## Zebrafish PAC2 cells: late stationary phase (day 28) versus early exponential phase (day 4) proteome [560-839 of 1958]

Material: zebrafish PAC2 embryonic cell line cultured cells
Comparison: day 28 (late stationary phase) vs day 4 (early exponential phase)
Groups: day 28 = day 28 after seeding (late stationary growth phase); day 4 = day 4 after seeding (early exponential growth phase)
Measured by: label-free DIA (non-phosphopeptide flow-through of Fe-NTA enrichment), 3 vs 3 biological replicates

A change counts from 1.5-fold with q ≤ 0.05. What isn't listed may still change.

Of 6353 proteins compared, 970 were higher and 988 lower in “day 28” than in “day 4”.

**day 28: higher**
CREB-regulated transcription coactivator 3 isoform X1 (crtc3): 2.5×, 3/3 agree; Dpy-19-like 1, like (dpy19l1l): 2.5×, 3/3 agree; WAS/WASL-interacting protein family member 1 (wipf1b): 2.5×, 3/3 agree; Prenylcysteine oxidase 1 (pcyox1): 2.5×, 3/3 agree; EH domain-binding protein 1 isoform X2 (ehbp1): 2.5×, 3/3 agree; Beta-glucuronidase (gusb): 2.5×, 3/3 agree; FRAS1-related extracellular matrix 2b (frem2b): 2.5×, 3/3 agree; Histone deacetylase (hdac4): 2.5×, 3/3 agree.
Gap junction alpha-1 protein (gja1): 2.5×, 3/3 agree; Carboxylic ester hydrolase (si:ch211-71n6.4): 2.5×, 3/3 agree; Thioredoxin domain-containing protein 6 isoform X1 (nme9): 2.5×, 3/3 agree; AKT1 substrate 1 (proline-rich) (akt1s1): 2.5×, 3/3 agree; Serine/threonine-protein phosphatase 6 regulatory ankyrin repeat subunit B isoform X2 (ankrd44): 2.5×, 3/3 agree; A0A8M6YW17: 2.5×, 3/3 agree; Threonine synthase-like 2 (thnsl2): 2.5×, 3/3 agree; Serine protease 16 (prss59): 2.5×, 3/3 agree.
Glutathione peroxidase (gpx7): 2.5×, 3/3 agree; NAD-dependent protein deacetylase (sirt2): 2.5×, 3/3 agree; A0A8M2B8M9: 2.5×, 3/3 agree; Cyclic AMP-dependent transcription factor ATF-7 (atf7b): 2.5×, 3/3 agree; A0A8N7UTJ9: 2.5×, 3/3 agree; A0A8M9P595: 2.5×, 3/3 agree; Protein-serine/threonine kinase (bckdk): 2.5×, 3/3 agree; Protein TANC1 isoform X2 (tanc1a): 2.5×, 3/3 agree.
Secernin-2 (scrn2): 2.5×, 3/3 agree; Heterogeneous nuclear ribonucleoprotein H isoform X1 (hnrnph1): 2.5×, 3/3 agree; Atf7a (atf7a): 2.5×, 3/3 agree; Succinate dehydrogenase [ubiquinone] iron-sulfur subunit, mitochondrial (sdhb): 2.5×, 3/3 agree; DDB1 and CUL4-associated factor 8 (dcaf8): 2.5×, 3/3 agree; UDP-glucuronosyltransferase (ugt5c1): 2.5×, 3/3 agree; High mobility group nucleosomal-binding domain 7 (hmgn7): 2.5×, 3/3 agree; Alpha-adducin (add1): 2.5×, 3/3 agree.
Leucine-rich repeat neuronal protein 4 isoform X1 (LOC564748): 2.4×, 3/3 agree; Protocadherin cluster 1 gamma 5 (pcdh1gb2): 2.4×, 3/3 agree; Eukaryotic translation initiation factor 3 subunit H-B (eif3hb): 2.4×, 3/3 agree; 4-aminobutyrate aminotransferase, mitochondrial (abat): 2.4×, 3/3 agree; Kinase D-interacting substrate of 220 kDa B (kidins220b): 2.4×, 3/3 agree; Beta-galactosidase-1-like protein precursor (glb1l): 2.4×, 3/3 agree; Protein kinase C (prkcab): 2.4×, 3/3 agree; Uncharacterized protein LOC799515 (tmem14a): 2.4×, 3/3 agree.
AGS3 (gpsm1b): 2.4×, 3/3 agree; PTB domain-containing engulfment adapter protein 1 (gulp1): 2.4×, 3/3 agree; cyclin-dependent kinase (cdk17): 2.4×, 3/3 agree; peptidylprolyl isomerase (fkbp10b): 2.4×, 3/3 agree; Solute carrier family 38 member 10 isoform X2 (slc38a10): 2.4×, 3/3 agree; procollagen-proline 4-dioxygenase (p4ha2): 2.4×, 3/3 agree; Cysteine protease (atg4a): 2.4×, 3/3 agree; Aspartyl/asparaginyl beta-hydroxylase isoform X4 (asph): 2.4×, 3/3 agree.
Fucose mutarotase (fuom): 2.4×, 3/3 agree; procollagen galactosyltransferase (colgalt1a): 2.4×, 3/3 agree; Extended synaptotagmin-1 isoform X1 (esyt1b): 2.4×, 3/3 agree; Cell surface glycoprotein MUC18 isoform X2 (mcama): 2.4×, 3/3 agree; E3 ubiquitin-protein ligase RNF123 (rnf123): 2.4×, 3/3 agree; Golgi apparatus protein 1 (glg1b): 2.4×, 3/3 agree; A0A8M6Z9Q6: 2.4×, 3/3 agree; MICOS complex subunit MIC10 (micos10): 2.4×, 3/3 agree.
S100 calcium-binding protein U (s100u): 2.4×, 3/3 agree; Aldehyde dehydrogenase (aldh3a2b): 2.4×, 3/3 agree; Ceramide synthase (tlcd3a): 2.4×, 3/3 agree; Alpha-N-acetylglucosaminidase (naglu): 2.4×, 3/3 agree; Membrane-associated phosphatidylinositol transfer protein 3 (pitpnm3): 2.4×, 3/3 agree; Glutathione S-transferase (gstp1.2): 2.4×, 3/3 agree; Si:ch211-175m2.5 (si:ch211-175m2.5): 2.4×, 3/3 agree; Si:ch211-105c13.3 (si:ch211-105c13.3): 2.3×, 3/3 agree.
UDP glucuronosyltransferase 5 family polypeptide b1 (ugt5b1): 2.3×, 3/3 agree; Formin-like protein 3 (fmnl3): 2.3×, 3/3 agree; Glutathione S-transferase rho (gstr): 2.3×, 3/3 agree; Calumenin-B (calub): 2.3×, 3/3 agree; Choline dehydrogenase (chdh): 2.3×, 3/3 agree; Guanylate cyclase (npr2): 2.3×, 3/3 agree; Microtubule-associated protein 1 light chain 3 alpha (map1lc3a): 2.3×, 3/3 agree; Phospholipid phosphatase 3 (plpp3): 2.3×, 3/3 agree.
Neuroblast differentiation-associated protein AHNAK-like (LOC795051): 2.3×, 3/3 agree; Mitochondrial adenyl nucleotide antiporter SLC25A24 (slc25a24): 2.3×, 3/3 agree; RNA helicase (ddx17): 2.3×, 3/3 agree; WD repeat domain phosphoinositide-interacting protein 4 (wdr45): 2.3×, 3/3 agree; RanBP-type and C3HC4-type zinc finger-containing protein 1 (rbck1): 2.3×, 3/3 agree; Protein sidekick-1 isoform X2 (sdk1a): 2.3×, 3/3 agree; Alpha-L-fucosidase (fuca2): 2.3×, 3/3 agree; E3 ubiquitin-protein ligase PDZRN3-B (pdzrn3b): 2.3×, 3/3 agree.
Dehydrogenase/reductase SDR family member 11 (dhrs11b.1): 2.3×, 3/3 agree; Membrane-associated progesterone receptor component 2 (pgrmc2): 2.3×, 3/3 agree; Methyltransferase like 7A (tmt1a.1): 2.3×, 3/3 agree; A0A8M2BJG8: 2.3×, 3/3 agree; Si:busm1-57f23.1 (si:busm1-57f23.1): 2.3×, 3/3 agree; Voltage-dependent calcium channel subunit alpha-2/delta-1a isoform X4 (cacna2d1a): 2.3×, 3/3 agree; SEC14 domain and spectrin repeat-containing protein 1 (sestd1): 2.3×, 3/3 agree; Leucyl-cystinyl aminopeptidase (lnpep): 2.3×, 3/3 agree.
receptor protein-tyrosine kinase (epha4a): 2.3×, 3/3 agree; Uncharacterized protein si:rp71-36a1.3 (si:rp71-36a1.3): 2.3×, 3/3 agree; Protein phosphatase 1, regulatory subunit 13-like (ppp1r13l): 2.3×, 3/3 agree; Ribosomal protein S6 kinase (rps6ka4): 2.3×, 3/3 agree; Cadherin-2 (cdh2): 2.3×, 3/3 agree; Microtubule-associated protein (LOC100001114): 2.3×, 3/3 agree; H1.0 linker histone (h1-0): 2.3×, 3/3 agree; 5-demethoxyubiquinone hydroxylase, mitochondrial (coq7): 2.3×, 3/3 agree.
UDP-glucuronosyltransferase (ugt5c3): 2.3×, 3/3 agree; 5-phosphohydroxy-L-lysine phospho-lyase (phykpl): 2.3×, 3/3 agree; N-acetylglucosamine-6-sulfatase (gnsb): 2.3×, 3/3 agree; Sorcin (sri): 2.3×, 3/3 agree; Si:ch211-183d21.1 (si:ch211-183d21.1): 2.3×, 3/3 agree; DCC-interacting protein 13-beta (appl2): 2.3×, 3/3 agree; Galactocerebrosidase (galc): 2.3×, 3/3 agree; Pyruvate dehydrogenase phosphatase regulatory subunit, mitochondrial (pdpr): 2.3×, 3/3 agree.
Trimeric intracellular cation channel type B (tmem38b): 2.2×, 3/3 agree; Alpha-1,4 glucan phosphorylase (pygma): 2.2×, 3/3 agree; N-acetyltaurine hydrolase (pter): 2.2×, 3/3 agree; A0A8M3BDW6: 2.2×, 3/3 agree; beta-N-acetylhexosaminidase (hexd): 2.2×, 3/3 agree; Neuropilin (nrp2a): 2.2×, 3/3 agree; Regulating synaptic membrane exocytosis protein 3 (rims3): 2.2×, 3/3 agree; Tripeptidyl-peptidase 1 (tpp1): 2.2×, 3/3 agree.
Bifunctional epoxide hydrolase 2 (ephx2): 2.2×, 3/3 agree; Platelet-activating factor acetylhydrolase IB subunit alpha2 (pafah1b2): 2.2×, 3/3 agree; Galactose-3-O-sulfotransferase 2 (gal3st2): 2.2×, 3/3 agree; Rho guanine nucleotide exchange factor 6 isoform X2 (arhgef6): 2.2×, 3/3 agree; Mitogen-activated protein kinase 14B (mapk14b): 2.2×, 3/3 agree; AMP deaminase (ampd2a): 2.2×, 3/3 agree; Pro-cathepsin H (ctsh): 2.2×, 3/3 agree; Telomerase protein component 1 (tep1): 2.2×, 3/3 agree.
A0A8M9PCY4: 2.2×, 3/3 agree; Keratin, type II cytoskeletal 8 (krt8): 2.2×, 3/3 agree; Anion exchange protein (slc4a2a): 2.2×, 3/3 agree; Rap guanine nucleotide exchange factor 2 (rapgef2b): 2.2×, 3/3 agree; Serpin B6 (serpinb14): 2.2×, 3/3 agree; Poly (ADP-ribose) polymerase family, member 12a (parp12a): 2.2×, 3/3 agree; Transmembrane and coiled-coil domain family 3 (tmcc3): 2.2×, 3/3 agree; Calcium-transporting ATPase (atp2a3): 2.2×, 3/3 agree.
Solute carrier family 43 member 3b (slc43a3b): 2.2×, 3/3 agree; UDP-glucuronosyltransferase (ugt2b6): 2.2×, 3/3 agree; Cytoskeleton-associated LIM domain protein (lima1a): 2.2×, 3/3 agree; Interleukin 6 cytokine family signal transduce (il6st): 2.1×, 3/3 agree; Protein unc-93 homolog B1 (unc93b1): 2.1×, 3/3 agree; Ubiquitin carboxyl-terminal hydrolase MINDY-3 (mindy3): 2.1×, 3/3 agree; Adenylate cyclase-inhibiting G alpha protein (gnai3): 2.1×, 3/3 agree; PEST proteolytic signal-containing nuclear protein (pcnp): 2.1×, 3/3 agree.
Macrophage migration inhibitory factor (mif): 2.1×, 3/3 agree; ADP-dependent glucokinase (adpgk): 2.1×, 3/3 agree; Major histocompatibility complex class I UBA precursor (mhc1uba): 2.1×, 3/3 agree; Plexin-B1 (plxnb1a): 2.1×, 3/3 agree.

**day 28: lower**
Wu:fj77h11 (stradb): 2.6×, 3/3 agree; D-aminoacyl-tRNA deacylase 2 (dtd2): 2.6×, 3/3 agree; Elongation factor 1-alpha (eef1a2): 2.6×, 3/3 agree; Protein phosphatase 1G (ppm1g): 2.6×, 3/3 agree; Equilibrative nucleoside transporter 1a isoform X1 (slc29a1a): 2.6×, 3/3 agree; Probable cytosolic iron-sulfur protein assembly protein ciao1 (ciao1): 2.6×, 3/3 agree; Uncharacterized protein C1orf50 homolog (zgc:112255): 2.6×, 2/2 agree; U3 small nucleolar RNA-interacting protein 2 (rrp9): 2.6×, 3/3 agree; Poly(RC)-binding protein 4 isoform X5 (pcbp4): 2.6×, 2/2 agree; ENSBTAP00000001674: 2.6×, 3/3 agree; Nucleosome assembly protein 1-like 1 isoform X1 (nap1l1): 2.6×, 3/3 agree.
tRNA N(3)-cytidine methyltransferase METTL2 (mettl2a): 2.6×, 3/3 agree; Protein unc-45 homolog A (unc45a): 2.6×, 3/3 agree; N-lysine methyltransferase setd6 (setd6): 2.6×, 3/3 agree; Pericentriolar material 1 protein (pcm1): 2.6×, 3/3 agree; Bifunctional UDP-N-acetylglucosamine 2-epimerase/N-acetylmannosamine kinase (gne): 2.6×, 3/3 agree; Ubiquitin-like protein 5 (ubl5): 2.6×, 2/2 agree; Origin recognition complex subunit 3 (orc3): 2.6×, 3/3 agree; A0A8M6YTY8: 2.6×, 3/3 agree; Ribosomal RNA processing protein 1 homolog A (rrp1): 2.6×, 3/3 agree; MKI67 FHA domain-interacting nucleolar phosphoprotein (nifk): 2.5×, 3/3 agree; Neurochondrin (ncdn): 2.5×, 3/3 agree.
Ran GTPase-activating protein 1 (rangap1b): 2.5×, 3/3 agree; Hexosyltransferase (b3gnt2l): 2.5×, 3/3 agree; protein-histidine N-methyltransferase (mettl18): 2.5×, 3/3 agree; Lysosome membrane protein 2 isoform X1 (scarb2b): 2.5×, 3/3 agree; cyclin-dependent kinase (cdk6): 2.5×, 3/3 agree; Kinesin-like protein (kif2c): 2.5×, 3/3 agree; ATP-dependent zinc metalloprotease YME1L1 (yme1l1a): 2.5×, 2/2 agree; A0A8M9PT95: 2.5×, 3/3 agree; Uncharacterized protein prr36b (prr36b): 2.5×, 3/3 agree; Mitochondrial thiamine pyrophosphate carrier (slc25a19): 2.5×, 3/3 agree; Phosphorylated adapter RNA export protein (phax): 2.5×, 3/3 agree.
Methylenetetrahydrofolate reductase (NADPH) (mthfr): 2.5×, 3/3 agree; 18S rRNA (guanine-N(7))-methyltransferase (bud23): 2.5×, 3/3 agree; La ribonucleoprotein 4Aa (larp4aa): 2.5×, 3/3 agree; Zinc transporter 1a isoform X1 (slc30a1a): 2.5×, 3/3 agree; Protein strawberry notch homolog 1 (sbno1): 2.5×, 3/3 agree; [histone H3]-trimethyl-L-lysine(9) demethylase (kdm4ab): 2.5×, 2/2 agree; UDP-N-acetylhexosamine pyrophosphorylase (uap1): 2.5×, 3/3 agree; Steroid hormone receptor ERR1 isoform X1 (esrra): 2.5×, 3/3 agree; Exostosin-1b (ext1b): 2.5×, 3/3 agree; Sorting nexin-8a (snx8a): 2.5×, 3/3 agree; phosphoethanolamine N-methyltransferase (pmt): 2.4×, 3/3 agree.
Protein FAM76B (fam76b): 2.4×, 3/3 agree; Tubulin beta chain (tubb6): 2.4×, 3/3 agree; Origin recognition complex subunit 4 (orc4): 2.4×, 3/3 agree; Plexin-A4 (plxna4): 2.4×, 3/3 agree; Threonylcarbamoyladenosine tRNA methylthiotransferase (cdkal1): 2.4×, 3/3 agree; Acetoacetyl-CoA synthetase (aacs): 2.4×, 3/3 agree; Histone-lysine N-methyltransferase SETDB1-A (setdb1a): 2.4×, 3/3 agree; Protein zwilch homolog (zwilch): 2.4×, 3/3 agree; Rho guanine nucleotide exchange factor 5 isoform X1 (arhgef15b): 2.4×, 3/3 agree; Protein kinase-like domain-containing (pkdc): 2.4×, 3/3 agree; Nitric oxide-associated 1 (noa1): 2.4×, 3/3 agree.
Transmembrane protein 189 (peds1b): 2.4×, 3/3 agree; WD repeat-containing protein 55 (wdr55): 2.4×, 3/3 agree; ATP-binding cassette sub-family F member 2 (abcf2a): 2.4×, 3/3 agree; Dihydrouridine synthase 2 (dus2): 2.4×, 3/3 agree; Myb-binding protein 1A-like protein (mybbp1a): 2.4×, 3/3 agree; Beta-citrylglutamate synthase B (rimklb): 2.4×, 3/3 agree; DNA replication factor Cdt1 isoform X2 (cdt1): 2.4×, 3/3 agree; Deoxyhypusine synthase (dhps): 2.4×, 3/3 agree; type I protein arginine methyltransferase (prmt1): 2.4×, 3/3 agree; La-related protein 1 isoform X2 (larp1): 2.4×, 3/3 agree; DCN1-like protein (dcun1d5): 2.3×, 3/3 agree.
Family with sequence similarity 234 member B (fam234b): 2.3×, 3/3 agree; Large ribosomal subunit protein bL28m (mrpl28): 2.3×, 3/3 agree; Nucleolar complex protein 4 homolog (noc4l): 2.3×, 3/3 agree; Peroxisomal membrane protein PMP34 (slc25a17l): 2.3×, 3/3 agree; DNA 3'-5' helicase (wrn): 2.3×, 3/3 agree; Septin (septin5a): 2.3×, 3/3 agree; Nuclear fragile X mental retardation-interacting protein 1 (nufip1): 2.3×, 3/3 agree; Exosome complex component RRP43 (exosc8): 2.3×, 3/3 agree; Ribosomal RNA-processing protein 7 homolog A (rrp7a): 2.3×, 3/3 agree; DNA (cytosine-5-)-methyltransferase (dnmt3ba): 2.3×, 2/2 agree; Large neutral amino acids transporter small subunit 1 (slc7a5): 2.3×, 3/3 agree.
ENSBTAP00000009019: 2.3×, 3/3 agree; RNA helicase (ddx27): 2.3×, 3/3 agree; Adenosine kinase (adka): 2.3×, 3/3 agree; A0A8M1Q7X2: 2.3×, 3/3 agree; Ras GTPase-activating protein-binding protein 1 isoform X1 (g3bp1): 2.3×, 3/3 agree; RING-type E3 ubiquitin transferase (rad18): 2.3×, 3/3 agree; Exosome complex component MTR3 (exosc6): 2.3×, 3/3 agree; Zgc:153534 (abi1b): 2.3×, 3/3 agree; Uridine-cytidine kinase (si:ch211-243j20.2): 2.3×, 3/3 agree; Tetratricopeptide repeat protein 27 (ttc27): 2.3×, 3/3 agree; Protein LTV1 homolog (ltv1): 2.3×, 3/3 agree.
Si:ch211-196c10.15 (si:ch211-196c10.15): 2.3×, 3/3 agree; Protein wntless homolog (wls): 2.3×, 3/3 agree; long-chain-fatty-acid--CoA ligase (acsl4a): 2.3×, 3/3 agree; Heat shock 70 kDa protein 4a (hspa4a): 2.3×, 3/3 agree; 60S ribosomal export protein NMD3 (nmd3): 2.3×, 3/3 agree; Si:ch211-212g7.6 (sgpp1a): 2.3×, 3/3 agree; Nicotinate phosphoribosyltransferase (naprt): 2.3×, 3/3 agree; Abasic site processing protein HMCES (hmces): 2.3×, 3/3 agree; Ubiquitin-conjugating enzyme E2 G1 (ube2g1a): 2.3×, 3/3 agree; A0A8M9PWT9: 2.3×, 3/3 agree; Fatty acid-binding protein 3, muscle and heart (fabp3): 2.3×, 3/3 agree.
Glutamate receptor, metabotropic 6a isoform X1 (grm6a): 2.3×, 3/3 agree; small monomeric GTPase (rab18a): 2.3×, 3/3 agree; Follistatin b isoform 2 precursor (fstb): 2.3×, 3/3 agree; Histone-binding protein RBBP4 (rbbp4): 2.3×, 3/3 agree; Ribosome assembly factor mrt4 (mrto4): 2.3×, 3/3 agree; Nucleolar protein 7 (nol7): 2.3×, 3/3 agree; Large ribosomal subunit protein uL30m (mrpl30): 2.3×, 3/3 agree; A0A8M2B6K1: 2.3×, 3/3 agree; Polycomb protein eed (eed): 2.3×, 3/3 agree; EEF1A lysine methyltransferase 1 (eef1akmt1): 2.2×, 3/3 agree; DnaJ homolog subfamily C member 21 (dnajc21): 2.2×, 3/3 agree.
RNA 3'-terminal phosphate cyclase (rtca): 2.2×, 3/3 agree; Activator of basal transcription 1 (abt1): 2.2×, 3/3 agree; CCHC-type zinc finger, nucleic acid binding protein a isoform X1 (cnbpa): 2.2×, 2/2 agree; Cystathionine beta-synthase (cbsb): 2.2×, 3/3 agree; RNA-binding protein PNO1 (pno1): 2.2×, 3/3 agree; Centrosomal protein 350 (cep350): 2.2×, 2/2 agree; Zinc phosphodiesterase ELAC protein 2 (elac2): 2.2×, 3/3 agree; 60S ribosome subunit biogenesis protein NIP7 homolog (nip7): 2.2×, 3/3 agree; Transportin 2 (Importin 3, Karyopherin beta 2b) (tnpo2a): 2.2×, 3/3 agree; small monomeric GTPase (ralab): 2.2×, 3/3 agree; U3 small nucleolar RNA-associated protein 18 homolog (utp18): 2.2×, 3/3 agree.
D-aminoacyl-tRNA deacylase 1 (dtd1): 2.2×, 3/3 agree; Non-structural maintenance of chromosomes element 4 (nsmce4a): 2.2×, 3/3 agree; Paxillin (pxna): 2.2×, 3/3 agree; Osteoclast-stimulating factor 1 (myo1ea): 2.2×, 3/3 agree; Synaptotagmin binding, cytoplasmic RNA interacting protein, like isoform X3 (syncripl): 2.2×, 3/3 agree; Phosphatidylcholine transfer protein (pctp): 2.2×, 3/3 agree; TLC domain-containing protein 2 (tlcd2): 2.2×, 3/3 agree; Holocytochrome c-type synthase (hccsb): 2.2×, 3/3 agree; ATP-dependent RNA helicase (ddx18): 2.2×, 3/3 agree; Heat shock 70 kDa protein 4L (hspa4l): 2.2×, 3/3 agree; Protein transport protein SEC23 (sec23b): 2.2×, 3/3 agree.
28S rRNA (Cytosine(4447)-C(5))-methyltransferase (nop2): 2.2×, 3/3 agree; Ataxin-10 (atxn10): 2.2×, 3/3 agree; Nucleolar protein 11-like (nol11): 2.2×, 3/3 agree; Pre-rRNA-processing protein TSR2 homolog (tsr2): 2.2×, 3/3 agree; Transforming growth factor beta (tgfb1b): 2.2×, 3/3 agree; Ras homolog family member Ca (rhoca): 2.2×, 3/3 agree; Pdgfa-associated protein 1a (pdap1a): 2.2×, 3/3 agree; Pre-rRNA-processing protein TSR1 homolog (tsr1): 2.2×, 3/3 agree.